**Proteome of mouse metaphase II eggs (rows 1–289 of 2316)**

Mature eggs arrested at metaphase of the second meiotic division were collected from superovulated C57BL/6J females about 14–16 hours after hCG. The zona pellucida was removed and whole eggs were analysed by label-free mass spectrometry. Between the full-grown oocyte and this stage, meiosis resumes and many stored maternal mRNAs are translated or degraded, while transcription stays silent.

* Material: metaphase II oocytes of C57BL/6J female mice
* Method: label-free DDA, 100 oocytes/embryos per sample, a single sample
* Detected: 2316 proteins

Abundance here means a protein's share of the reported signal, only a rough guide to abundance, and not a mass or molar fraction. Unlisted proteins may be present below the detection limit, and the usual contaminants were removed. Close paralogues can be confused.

rank	symbol	amount (%)
1	Padi6	10
2	Ldhb	9.2
3	Uchl1	3.1
4	Nlrp14	2.9
5	Hsp90aa1	2.8
6	Nlrp5	2.1
7	Actg1	2.1
8	Hspa8	2
9	Tuba1c	1.8
10	Tle6	1.7
11	Dnmt1	1.6
12	Khdc3	1.5
13	Uhrf1	1.5
14	Pkm	1.3
15	Tubb4b/Tubb4a	1.2
16	Skp1	1.2
17	Hsp90b1	1.1
18	Pdia3	1.1
19	Prdx1	1
20	Pla2g4c	0.99
21	Ywhaz	0.97
22	Hspa5	0.79
23	Eef1a1	0.65
24	G6pdx	0.63
25	Pebp1	0.6
26	Rps27a	0.6
27	Nlrp4f	0.55
28	Cltc	0.52
29	Pecr	0.48
30	Gapdh	0.45
31	Nudt5	0.45
32	Oas1c	0.44
33	Bpgm	0.44
34	Ckb	0.44
35	Rdx	0.43
36	Calr	0.43
37	Aldh2	0.43
38	Npm2	0.42
39	Ooep	0.42
40	Aldh9a1	0.4
41	Prdx2	0.39
42	Gdpd1	0.39
43	Hspd1	0.38
44	Gyg1	0.36
45	Aldh7a1	0.35
46	Gdi2	0.34
47	Spin1	0.32
48	Mvp	0.32
49	Mtmr14	0.31
50	Akr1b1	0.31
51	Cfl1	0.3
52	Zbed3	0.3
53	Cryl1	0.29
54	Sod1	0.29
55	Vcp	0.27
56	Ywhae	0.27
57	Lcp1	0.26
58	Aldoa	0.26
59	P4hb	0.26
60	Uba1	0.25
61	Adss2	0.25
62	Atp5f1b	0.25
63	Actc1/Acta1/Actg2/…	0.24
64	Nlrp9b	0.23
65	Eef2	0.22
66	Nsf	0.22
67	Tubb2b	0.22
68	Mdh2	0.21
69	Aass	0.2
70	Oas1d	0.2
71	Cul1	0.19
72	Myh9	0.19
73	Ddb1	0.18
74	Eno1	0.18
75	Hspe1	0.18
76	Ywhaq	0.18
77	Cand1	0.18
78	Ybx2	0.18
79	Paox	0.18
80	Stip1	0.18
81	Akr1a1	0.18
82	Cfl2	0.18
83	Pdia4	0.18
84	Pfn1	0.17
85	Hsph1	0.17
86	Hyou1	0.17
87	Hsp90ab1	0.17
88	Anxa7	0.16
89	Flnb	0.16
90	Atp5f1a	0.16
91	Ppia	0.16
92	Pdcd6ip	0.15
93	St13	0.15
94	Plaa	0.15
95	Ube2d3	0.15
96	Kpnb1	0.15
97	Ecpas	0.14
98	Tubb5	0.14
99	Gstm5	0.14
100	Ywhag	0.14
101	Hspa4	0.14
102	Ldhc	0.14
103	Tuba1b	0.14
104	Anxa6	0.13
105	Apeh	0.13
106	Carhsp1	0.13
107	Cct2	0.13
108	Ogdh	0.13
109	Gpi	0.12
110	Calm3/Calm2/Calm1	0.12
111	Nap1l4	0.12
112	Ddx19a	0.12
113	Acat1	0.12
114	Ddx6	0.11
115	Prdx5	0.11
116	Sugt1	0.11
117	Pdia6	0.11
118	Dld	0.11
119	Canx	0.11
120	Cct5	0.11
121	Miox	0.11
122	Prdx4	0.1
123	Nudc	0.1
124	Rab1a	0.1
125	Hspa9	0.1
126	Dync1h1	0.1
127	Arhgdia	0.1
128	Astl	0.1
129	Arf5	0.099
130	Igf2bp2	0.099
131	Cct8	0.099
132	Uba6	0.099
133	Eloc	0.098
134	Tkt	0.095
135	Mif	0.094
136	Vdac3	0.094
137	Marchf5	0.093
138	Eif4a1	0.091
139	Rufy1	0.091
140	Wdr1	0.09
141	Cops4	0.089
142	Lsm14b	0.089
143	Otub1	0.089
144	Actn4	0.089
145	Slc25a31	0.088
146	Acox3	0.087
147	Gda	0.085
148	Rab14	0.085
149	Immt	0.084
150	Tacc3	0.083
151	Gmds	0.083
152	Rnf114	0.083
153	Ada	0.082
154	Pcna	0.081
155	Txnrd1	0.08
156	Tpt1	0.08
157	Ipo5	0.08
158	Ap1b1	0.08
159	Dstn	0.079
160	Nlrp4a	0.078
161	Rab2a	0.078
162	Pgs1	0.078
163	Ran	0.078
164	Vapa	0.076
165	Tmem14c	0.076
166	Pgk1	0.076
167	Eea1	0.074
168	Cct6a	0.074
169	Ahsa1	0.074
170	Dnm1l	0.073
171	Pls1	0.072
172	Eif5a	0.072
173	Dnaja2	0.071
174	Cct3	0.07
175	Thop1	0.07
176	Ube2k	0.07
177	Rab11b	0.069
178	Rpn1	0.067
179	Tuba3a	0.067
180	Fbp1	0.067
181	Kpna2	0.067
182	Dppa5a	0.066
183	Tomm34	0.066
184	Lonp1	0.066
185	Arg2	0.065
186	Tpi1	0.064
187	Tcp1	0.064
188	Atp2a2	0.064
189	Dynll2	0.064
190	Akap12	0.063
191	Glrx	0.063
192	Gstp1/Gstp2	0.063
193	Rab7a	0.063
194	Cct7	0.063
195	Bub1b	0.063
196	Gdf9	0.063
197	Upp1	0.062
198	Fbxw15	0.062
199	Fabp5	0.061
200	Park7	0.061
201	Mecr	0.061
202	Cct4	0.06
203	Ppp2r1a	0.06
204	Ganab	0.06
205	Psmd5	0.059
206	Ak2	0.059
207	Dnaja4	0.058
208	Rpe	0.058
209	Usp9x	0.057
210	Akr7a2	0.057
211	Ak4	0.057
212	Tubb6	0.056
213	Tubb2a	0.056
214	Txndc5	0.056
215	Kbtbd8	0.055
216	Myh11	0.055
217	Rbbp7	0.054
218	Tpd52	0.054
219	Slc25a5	0.054
220	Nlrp4b	0.054
221	Nasp	0.054
222	Atp6v1a	0.054
223	Ipo8	0.054
224	Copb1	0.052
225	Phb1	0.052
226	Mdh1	0.051
227	Rpn2	0.05
228	Myl6	0.05
229	Fh	0.049
230	Atp6v1b2	0.049
231	Rpsa	0.049
232	Idh3a	0.048
233	Cox4i1	0.048
234	Gnpda2	0.047
235	Copa	0.047
236	Nlrp9a	0.047
237	Rab3d	0.047
238	Cyb5r3	0.047
239	Cops2	0.046
240	Eef1g	0.045
241	Pcbp1	0.045
242	Fahd2a	0.045
243	Isyna1	0.045
244	Hsd17b10	0.045
245	Cops6	0.044
246	Ggct	0.043
247	Tuba4a	0.043
248	Igf2bp3	0.043
249	Cul4b	0.043
250	Cyrib	0.043
251	Rhpn2	0.043
252	Dlat	0.042
253	Aifm1	0.042
254	Rad23b	0.042
255	Gps1	0.042
256	Atox1	0.041
257	Daglb	0.041
258	Dlst	0.04
259	Adprh	0.04
260	Plat	0.04
261	Mgst3	0.04
262	Cops5	0.04
263	Eef1d	0.039
264	Dnajc7	0.039
265	Ube2g1	0.039
266	Ppa1	0.039
267	Phb2	0.039
268	Rplp0	0.038
269	Dcaf8	0.038
270	Eprs1	0.038
271	Prune1	0.038
272	Pitrm1	0.038
273	Ptges3	0.037
274	Pafah1b1	0.037
275	Vat1	0.037
276	Eif4enif1	0.036
277	Galm	0.036
278	Naca	0.036
279	Ywhab	0.036
280	Fkbp2	0.036
281	Bcl2l10	0.036
282	Rars1	0.036
283	Cops3	0.036
284	Actr3	0.035
285	Rab1b	0.035
286	Usp15	0.035
287	Cse1l	0.034
288	Edc4	0.034
289	Pfdn5	0.034

The ranking is still led by oocyte-stockpiled proteins such as PADI6, NLRP14, NLRP5, TLE6 and KHDC3, several of which belong to the subcortical maternal complex. The chromatin regulators DNMT1 and UHRF1 are also among the most abundant proteins, while spindlin-1 and the oocyte-specific inactive oligoadenylate synthetase OAS1C are present at lower levels.